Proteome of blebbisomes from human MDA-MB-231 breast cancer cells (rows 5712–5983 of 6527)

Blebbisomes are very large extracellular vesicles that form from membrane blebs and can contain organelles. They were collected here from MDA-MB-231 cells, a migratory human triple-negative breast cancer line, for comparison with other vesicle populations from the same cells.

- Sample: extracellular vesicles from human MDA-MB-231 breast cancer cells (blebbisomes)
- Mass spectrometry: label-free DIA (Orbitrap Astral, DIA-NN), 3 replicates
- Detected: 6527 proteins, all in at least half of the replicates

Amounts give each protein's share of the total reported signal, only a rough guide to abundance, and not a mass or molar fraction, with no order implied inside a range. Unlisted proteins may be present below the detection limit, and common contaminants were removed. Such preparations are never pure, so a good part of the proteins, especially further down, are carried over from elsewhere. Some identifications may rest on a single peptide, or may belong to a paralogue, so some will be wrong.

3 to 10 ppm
Mth938 domain-containing protein (AAMDC): known location: cytoplasm; Actin-binding LIM protein 1 (ABLIM1): known location: cytoplasm and cytoskeleton; Disintegrin and metalloproteinase domain-containing protein 22 (ADAM22): known location: cell membrane and cell projection; A disintegrin and metalloproteinase with thrombospondin motifs 1 (ADAMTS1): known location: secreted and extracellular space; Uncharacterized aarF domain-containing protein kinase 2 (ADCK2): known location: mitochondrion and membrane; A-kinase anchor protein 8 (AKAP8): known location: nucleus and nucleolus; A-kinase anchor protein 9 (AKAP9): known location: Golgi and cytoplasm; Angiomotin-like protein 2 (AMOTL2): known location: recycling endosome and cytoplasm; Anaphase-promoting complex subunit 16 (ANAPC16): known location: cytoplasm and nucleus; AP-1 complex-associated regulatory protein (AP1AR): known location: Golgi and late endosome; Amyloid-beta A4 precursor protein-binding family A member 3 (APBA3): known location: cytoplasm and perinuclear region; Rho GTPase-activating protein 22 (ARHGAP22): known location: cytoplasm and nucleus.
Rho GTPase-activating protein 27 (ARHGAP27): known location: cytoplasm and membrane; Rho GTPase-activating protein 45 (ARHGAP45): known location: cytoplasm and cell projection; ADP-ribosylation factor-like protein 17 (ARL17A): known location: Golgi; ADP-ribosylation factor-like protein 4C (ARL4C): known location: cell projection and filopodium; ADP-ribosylation factor-like protein 6 (ARL6): known location: cell projection and cilium membrane; ASNSD1 upstream open reading frame protein (ASDURF): known location: cytoplasm; Set1/Ash2 histone methyltransferase complex subunit ASH2 (ASH2L): known location: nucleus; Probable bifunctional dTTP/UTP pyrophosphatase/methyltransferase protein (ASMTL); Arginyl-tRNA--protein transferase 1 (ATE1): known location: nucleus and cytoplasm; Autophagy-related protein 101 (ATG101): known location: cytoplasm and preautophagosomal structure; Autophagy-related protein 2 homolog B (ATG2B): known location: preautophagosomal structure membrane and lipid droplet; Probable phospholipid-transporting ATPase IIB (ATP9B): known location: Golgi.
UDP-GalNAc:beta-1,3-N-acetylgalactosaminyltransferase 1 (B3GALNT1): known location: Golgi; UDP-GalNAc:beta-1,3-N-acetylgalactosaminyltransferase 2 (B3GALNT2): known location: Golgi and endoplasmic reticulum; BCAS3 microtubule associated cell migration factor (BCAS3): known location: nucleus and cytoplasm; Dehydrogenase/reductase SDR family member 6 (BDH2): known location: cytoplasm; Biogenesis of lysosome-related organelles complex 1 subunit 5 (BLOC1S5); BolA-like protein 2 (BOLA2): known location: cytoplasm and nucleus; BTB/POZ domain-containing protein 2 (BTBD2): known location: cytoplasm; Uncharacterized protein C1orf159 (C1orf159): known location: membrane; Protein C1orf43 (C1orf43): known location: membrane and Golgi; E3 ubiquitin-protein ligase CBL-B (CBLB): known location: cytoplasm; Coiled-coil domain-containing protein 80 (CCDC80): known location: secreted and extracellular space; Coiled-coil domain-containing protein 85C (CCDC85C): known location: cell junction and tight junction.
Cyclin-C (CCNC): known location: nucleus; Cytidine deaminase (CDA); Pre-mRNA-processing factor 17 (CDC40): known location: nucleus; Cell division control protein 45 homolog (CDC45): known location: nucleus and chromosome; Parafibromin (CDC73): known location: nucleus; Cell division cycle-associated protein 3 (CDCA3): known location: cytoplasm and cytosol; Cyclin-dependent kinase 19 (CDK19): known location: cytoplasm and perinuclear region; Cell adhesion molecule-related/down-regulated by oncogenes (CDON): known location: cell membrane; Centrin-2 (CETN2): known location: cytoplasm and cytoskeleton; Centrin-3 (CETN3): known location: cytoplasm and cytoskeleton; Chromodomain-helicase-DNA-binding protein 1 (CHD1): known location: nucleus and cytoplasm; Carbohydrate sulfotransferase 12 (CHST12): known location: Golgi.
Carbohydrate sulfotransferase 7 (CHST7): known location: Golgi; Chromosome transmission fidelity protein 18 homolog (CHTF18): known location: nucleus; Clathrin heavy chain 2 (CLTCL1): known location: cytoplasmic vesicle membrane and membrane; Collagen alpha-1(IV) chain (COL4A1): known location: secreted and extracellular space; Collagen alpha-3(VI) chain (COL6A3): known location: secreted and extracellular space; Coronin-2B (CORO2B): known location: cytoplasm and cytoskeleton; Carboxypeptidase A4 (CPA4): known location: secreted; Carboxypeptidase Q (CPQ): known location: endoplasmic reticulum and Golgi; Ceramide-1-phosphate transfer protein (CPTP): known location: cytoplasm and cytosol; Protein CREG1 (CREG1): known location: secreted; Cystatin-M (CST6): known location: secreted; Cleavage stimulation factor subunit 2 (CSTF2): known location: nucleus.
CTTNBP2 N-terminal-like protein (CTTNBP2NL): known location: cell projection and lamellipodium; DDB1- and CUL4-associated factor 11 (DCAF11); mRNA-decapping enzyme 1A (DCP1A): known location: cytoplasm and p-body; Protein DDI1 homolog 2 (DDI2): known location: cytoplasm and cytosol; ATP-dependent DNA helicase DDX31 (DDX31): known location: nucleus and nucleolus; ATP-dependent RNA helicase DDX50 (DDX50): known location: nucleus and nucleolus; Probable ATP-dependent RNA helicase DDX60-like (DDX60L); DENN domain-containing protein 2B (DENND2B): known location: cytoplasm and cell cortex; C-myc promoter-binding protein (DENND4A): known location: nucleus; DIS3-like exonuclease 1 (DIS3L): known location: cytoplasm; Disks large-associated protein 5 (DLGAP5): known location: nucleus and cytoplasm; DnaJ homolog subfamily B member 9 (DNAJB9): known location: endoplasmic reticulum.
DNL-type zinc finger protein (DNLZ): known location: mitochondrion; 5-hydroxymethyl-dUMP N-hydrolase (DNPH1): known location: cytoplasm and nucleus; Zinc finger protein ubi-d4 (DPF2): known location: nucleus and cytoplasm; Cytoplasmic dynein 2 heavy chain 1 (DYNC2H1): known location: cytoplasm and cytoskeleton; Cytoplasmic dynein 2 light intermediate chain 1 (DYNC2LI1): known location: Golgi and cytoplasm; Protein ENTREP3 (ENTREP3): known location: membrane; Coagulation factor XIII A chain (F13A1): known location: cytoplasm and secreted; Protein FAM107B (FAM107B); Serine protease FAM111A (FAM111A): known location: nucleus and chromosome; Membrane protein FAM174A (FAM174A): known location: membrane; Fermitin family homolog 3 (FERMT3): known location: cell projection and podosome; Polyphosphoinositide phosphatase (FIG4): known location: endosome membrane.
Ribitol-5-phosphate transferase FKTN (FKTN): known location: Golgi and cytoplasm; Fucose-1-phosphate guanylyltransferase (FPGT): known location: cytoplasm; Protein FRG1 (FRG1): known location: nucleus and cajal body; FXYD domain-containing ion transport regulator 5 (FXYD5): known location: cell membrane and basolateral cell membrane; Glycerophosphodiester phosphodiesterase domain-containing protein 5 (GDPD5): known location: endomembrane system and cytoplasm; GRB10-interacting GYF protein 2 (GIGYF2); mRNA export factor GLE1 (GLE1): known location: nucleus and cytoplasm; Glucagon-like peptide 2 receptor (GLP2R): known location: cell membrane; Guanine nucleotide-binding protein subunit beta-like protein 1 (GNB1L): known location: cytoplasm and nucleus; Glucosamine-6-phosphate deaminase 2 (GNPDA2): known location: cytoplasm; Golgin subfamily A member 2 (GOLGA2): known location: Golgi and endoplasmic reticulum; Golgi phosphoprotein 3-like (GOLPH3L): known location: Golgi.
Integral membrane protein GPR180 (GPR180): known location: membrane; General transcription factor IIH subunit 2 (GTF2H2): known location: nucleus; General transcription factor 3C polypeptide 1 (GTF3C1): known location: nucleus; Histone H2A type 1-C (H2AC6): known location: nucleus and chromosome; HAUS augmin-like complex subunit 1 (HAUS1): known location: cytoplasm and cytoskeleton; HAUS augmin-like complex subunit 3 (HAUS3): known location: cytoplasm and cytoskeleton; Hepatoma-derived growth factor-related protein 2 (HDGFL2): known location: nucleus and cytoplasm; 3-hydroxy-3-methylglutaryl-coenzyme A reductase (HMGCR): known location: endoplasmic reticulum and peroxisome; Heat shock 70 kDa protein 1-like (HSPA1L); Intraflagellar transport protein 81 homolog (IFT81): known location: cell projection and cilium; Protein Red (IK): known location: nucleus and nucleoplasm; Interleukin-6 (IL6): known location: secreted.
Interleukin-7 receptor subunit alpha (IL7R): known location: cell membrane and secreted; Inositol polyphosphate 1-phosphatase (INPP1); Inositol polyphosphate-4-phosphatase type I A (INPP4A): known location: early endosome membrane and recycling endosome membrane; Integrator complex subunit 9 (INTS9): known location: nucleus and cytoplasm; Probable E3 ubiquitin-protein ligase IRF2BPL (IRF2BPL): known location: nucleus; Pre-mRNA-splicing factor ISY1 homolog (ISY1): known location: nucleus; Intersectin-2 (ITSN2): known location: cytoplasm; Bifunctional arginine demethylase and lysyl-hydroxylase JMJD6 (JMJD6): known location: nucleus and nucleoplasm; KN motif and ankyrin repeat domain-containing protein 2 (KANK2): known location: cytoplasm and mitochondrion; Protein KHNYN (KHNYN); Kinesin-like protein KIF21A (KIF21A): known location: cytoplasm and cytoskeleton; Kelch domain-containing protein 4 (KLHDC4).
Kelch-like protein 5 (KLHL5): known location: cytoplasm and cytoskeleton; La-related protein 6 (LARP6): known location: cytoplasm and nucleus; DNA ligase 1 (LIG1): known location: nucleus; Endothelial lipase (LIPG): known location: secreted; Lipase member H (LIPH): known location: secreted and cell membrane; Protein-lysine 6-oxidase (LOX): known location: secreted and extracellular space; Leucine-rich repeat serine/threonine-protein kinase 1 (LRRK1): known location: cytoplasm and cell membrane; Latent-transforming growth factor beta-binding protein 4 (LTBP4): known location: secreted and extracellular space; Leucine-zipper-like transcriptional regulator 1 (LZTR1): known location: endomembrane system and recycling endosome; Melanoma-associated antigen D1 (MAGED1): known location: cytoplasm and cell membrane; Protein MAK16 homolog (MAK16): known location: nucleus and nucleolus; MAP7 domain-containing protein 3 (MAP7D3): known location: cytoplasm and cytoskeleton.
Mitogen-activated protein kinase 8 (MAPK8): known location: cytoplasm and nucleus; Mitochondrial antiviral-signaling protein (MAVS): known location: mitochondrion and peroxisome; Muscleblind-like protein 2 (MBNL2): known location: nucleus and cytoplasm; Mediator of DNA damage checkpoint protein 1 (MDC1): known location: nucleus and chromosome; Mediator of RNA polymerase II transcription subunit 13 (MED13): known location: nucleus; Mediator of RNA polymerase II transcription subunit 15 (MED15): known location: cytoplasm and nucleus; Mediator of RNA polymerase II transcription subunit 20 (MED20): known location: nucleus; Mediator of RNA polymerase II transcription subunit 23 (MED23): known location: nucleus; Mediator of RNA polymerase II transcription subunit 30 (MED30): known location: nucleus; Hippocampus abundant transcript 1 protein (MFSD14A): known location: membrane; Monoglyceride lipase (MGLL): known location: cytoplasm and cytosol; Molybdenum cofactor biosynthesis protein 1 (MOCS1).
Vacuolar fusion protein MON1 homolog B (MON1B); Nuclear distribution protein nudE homolog 1 (NDE1): known location: cytoplasm and cytoskeleton; Protein NEDD1 (NEDD1): known location: cytoplasm and cytoskeleton; Negative elongation factor A (NELFA): known location: nucleus; Neuralized-like protein 4 (NEURL4): known location: cytoplasm and cytoskeleton; Nucleolar protein 10 (NOL10): known location: nucleus and nucleolus; Nucleolar protein 6 (NOL6): known location: nucleus and nucleolus; Nucleolar protein 9 (NOP9); Transforming growth factor beta activator LRRC33 (NRROS): known location: cell membrane and endoplasmic reticulum; tRNA (cytosine(72)-C(5))-methyltransferase NSUN6 (NSUN6): known location: cytoplasm; Nuclear pore complex protein Nup153 (NUP153): known location: nucleus and nuclear pore complex; Nucleoporin p58/p45 (NUP58): known location: nucleus and nuclear pore complex.
2'-5'-oligoadenylate synthase-like protein (OASL): known location: nucleus and nucleolus; 5-oxoprolinase (OPLAH): known location: cytoplasm and cytosol; Origin recognition complex subunit 2 (ORC2): known location: nucleus; Oxysterol-binding protein-related protein 5 (OSBPL5): known location: endoplasmic reticulum; Oxysterol-binding protein-related protein 6 (OSBPL6): known location: cytoplasm and cytosol; Oxidation resistance protein 1 (OXR1): known location: mitochondrion; Poly(A)-specific ribonuclease PARN (PARN): known location: nucleus and cytoplasm; Protein PAXX (PAXX): known location: nucleus and chromosome; PEST proteolytic signal-containing nuclear protein (PCNP): known location: nucleus; Pericentrin (PCNT): known location: cytoplasm and cytoskeleton; Platelet-derived growth factor C (PDGFC): known location: cytoplasm and cytosol; Peroxisome assembly protein 12 (PEX12): known location: peroxisome.
6-phosphofructo-2-kinase/fructose-2,6-bisphosphatase 4 (PFKFB4); PH-interacting protein (PHIP): known location: nucleus; Protein PHTF2 (PHTF2): known location: membrane; 5-phosphohydroxy-L-lysine phospho-lyase (PHYKPL): known location: mitochondrion; N-acetylglucosaminyl-phosphatidylinositol de-N-acetylase (PIGL): known location: endoplasmic reticulum; GPI alpha-1,4-mannosyltransferase I, catalytic subunit (PIGM): known location: endoplasmic reticulum; GPI ethanolamine phosphate transferase 1 (PIGN): known location: endoplasmic reticulum; Polycystin-2 (PKD2): known location: cell projection and cilium membrane; Pleckstrin homology domain-containing family A member 2 (PLEKHA2): known location: cytoplasm and cell membrane; Perilipin-2 (PLIN2): known location: membrane and lipid droplet; Serine/threonine-protein kinase PLK3 (PLK3): known location: cytoplasm and nucleus; Protein O-glucosyltransferase 2 (POGLUT2): known location: endoplasmic reticulum.
Protein phosphatase 1 regulatory subunit 12C (PPP1R12C): known location: cytoplasm and cytoskeleton; Protein phosphatase 1 regulatory subunit 16A (PPP1R16A): known location: cell membrane; Serine/threonine-protein phosphatase 2A 55 kDa regulatory subunit B delta isoform (PPP2R2D): known location: cytoplasm; Protein kinase C epsilon type (PRKCE): known location: cytoplasm and cytoskeleton; Proline and serine-rich protein 2 (PROSER2); Serine/threonine-protein kinase PRP4 homolog (PRP4K): known location: nucleus and chromosome; Proline-rich protein 5-like (PRR5L); tRNA pseudouridine(38/39) synthase (PUS3): known location: nucleus; Pyrroline-5-carboxylate reductase 3 (PYCR3): known location: cytoplasm; RalA-binding protein 1 (RALBP1): known location: cell membrane and cytoplasm; Ran-binding protein 10 (RANBP10): known location: cytoplasm and cytosol; RNA-binding protein 10 (RBM10): known location: nucleus.
Pre-mRNA-splicing factor RBM22 (RBM22): known location: nucleus and cytoplasm; RNA-binding protein 47 (RBM47): known location: nucleus and cytoplasm; Roquin-1 (RC3H1): known location: cytoplasm and p-body; RCC1 domain-containing protein 1 (RCCD1): known location: chromosome; Reversion-inducing cysteine-rich protein with Kazal motifs (RECK): known location: cell membrane; Receptor expression-enhancing protein 6 (REEP6): known location: endoplasmic reticulum and cytoplasmic vesicle; Ral guanine nucleotide dissociation stimulator-like 2 (RGL2); Repulsive guidance molecule B (RGMB): known location: cell membrane and membrane raft; Ribonuclease H2 subunit B (RNASEH2B): known location: nucleus; E3 ubiquitin-protein ligase RNF19B (RNF19B): known location: cytoplasmic granule membrane and endoplasmic reticulum; E3 ubiquitin-protein ligase RNF26 (RNF26): known location: endoplasmic reticulum; E3 ubiquitin-protein ligase RNF5 (RNF5): known location: cell membrane and mitochondrion.
Ribonuclease P protein subunit p25 (RPP25): known location: nucleus and nucleolus; RRP15-like protein (RRP15); Run domain Beclin-1-interacting and cysteine-rich domain-containing protein (RUBCN): known location: late endosome and lysosome; Retinoic acid receptor RXR-beta (RXRB): known location: nucleus and cytoplasm; Protein S100-A14 (S100A14): known location: cytoplasm; Protein Smaug homolog 1 (SAMD4A): known location: cytoplasm and cell projection; SAP30-binding protein (SAP30BP): known location: nucleus; U4/U6.U5 tri-snRNP-associated protein 1 (SART1): known location: nucleus; Semaphorin-6B (SEMA6B): known location: cell membrane; Sentrin-specific protease 3 (SENP3): known location: nucleus and nucleolus; Pigment epithelium-derived factor (SERPINF1): known location: secreted and melanosome; Beta-sarcoglycan (SGCB): known location: cell membrane and sarcolemma.
Serine/threonine-protein kinase Sgk3 (SGK3): known location: cytoplasmic vesicle and early endosome; SH3 domain-binding protein 5-like (SH3BP5L); Protein shisa-2 homolog (SHISA2): known location: endoplasmic reticulum; Sedoheptulokinase (SHPK): known location: cytoplasm; Paired amphipathic helix protein Sin3a (SIN3A): known location: nucleus and nucleolus; Spindle and kinetochore-associated protein 3 (SKA3): known location: cytoplasm and cytoskeleton; Proton-coupled amino acid transporter 1 (SLC36A1): known location: cell membrane and apical cell membrane; Mitochondrial sodium/calcium exchanger protein (SLC8B1): known location: mitochondrion; Schlafen family member 5 (SLFN5); Antileukoproteinase (SLPI): known location: secreted; SWI/SNF-related matrix-associated actin-dependent regulator of chromatin subfamily D member 2 (SMARCD2): known location: nucleus; Nonsense-mediated mRNA decay factor SMG7 (SMG7): known location: cytoplasm and nucleus.
U2 small nuclear ribonucleoprotein B'' (SNRPB2): known location: nucleus; Sorting nexin-24 (SNX24): known location: cytoplasmic vesicle membrane; Sorting nexin-7 (SNX7): known location: early endosome membrane; Protein spire homolog 1 (SPIRE1): known location: cytoplasm and cytoskeleton; Stromal interaction molecule 2 (STIM2): known location: endoplasmic reticulum; Striatin-interacting protein 1 (STRIP1): known location: cytoplasm; SURP and G-patch domain-containing protein 2 (SUGP2): known location: nucleus; Sushi domain-containing protein 3 (SUSD3): known location: cell membrane; Synergin gamma (SYNRG): known location: cytoplasm and Golgi; Synaptotagmin-1 (SYT1): known location: cytoplasmic vesicle and secretory vesicle membrane; Synaptotagmin-2 (SYT2): known location: cytoplasmic vesicle and secretory vesicle; Synaptotagmin-like protein 4 (SYTL4): known location: membrane and cell membrane.
TBC1 domain family member 25 (TBC1D25): known location: cytoplasm and cytoplasmic vesicle; Transmembrane channel-like protein 8 (TMC8): known location: endoplasmic reticulum and Golgi; Transmembrane protein 171 (TMEM171): known location: membrane; Transmembrane protein 62 (TMEM62): known location: membrane; Cellular tumor antigen p53 (TP53): known location: cytoplasm and nucleus; TP53-binding protein 1 (TP53BP1): known location: nucleus and chromosome; Trafficking protein particle complex subunit 13 (TRAPPC13); TSC22 domain family protein 1 (TSC22D1): known location: cytoplasm and nucleus; Tetraspanin-5 (TSPAN5): known location: cell membrane; Ubiquitin-conjugating enzyme E2 J1 (UBE2J1): known location: endoplasmic reticulum; Ubiquilin-4 (UBQLN4): known location: nucleus and cytoplasm; Ubiquitin domain-containing protein 2 (UBTD2): known location: cytoplasm.
Nucleolar transcription factor 1 (UBTF): known location: nucleus and nucleolus; UBX domain-containing protein 4 (UBXN4): known location: endoplasmic reticulum and nucleus; Uracil phosphoribosyltransferase homolog (UPRT): known location: cytoplasm and nucleus; Ubiquitin carboxyl-terminal hydrolase 33 (USP33): known location: cytoplasm and perinuclear region; Ubiquitin carboxyl-terminal hydrolase 4 (USP4): known location: cytoplasm and nucleus; U3 small nucleolar RNA-associated protein 25 homolog (UTP25): known location: nucleus and nucleolus; Vascular cell adhesion protein 1 (VCAM1): known location: cell membrane and secreted; WW domain binding protein VOPP1 (VOPP1): known location: cytoplasmic vesicle membrane and late endosome membrane; Vacuolar protein sorting-associated protein 26C (VPS26C): known location: endosome; Wings apart-like protein homolog (WAPL): known location: nucleus and chromosome; Actin-binding protein WASF1 (WASF1): known location: cytoplasm and cytoskeleton; Putative WAS protein family homolog 3 (WASH3P): known location: early endosome and early endosome membrane.
WD repeat-containing protein 54 (WDR54): known location: vesicle and cytoplasm; WD repeat, SAM and U-box domain-containing protein 1 (WDSUB1); WD repeat domain phosphoinositide-interacting protein 1 (WIPI1): known location: Golgi and endosome; DNA repair protein complementing XP-A cells (XPA): known location: nucleus; Palmitoyltransferase ZDHHC1 (ZDHHC1): known location: endosome membrane and endoplasmic reticulum; Palmitoyltransferase ZDHHC14 (ZDHHC14): known location: endoplasmic reticulum and Golgi; Zinc finger E-box-binding homeobox 1 (ZEB1): known location: nucleus; Zinc finger FYVE domain-containing protein 9 (ZFYVE9): known location: cytoplasm and early endosome membrane.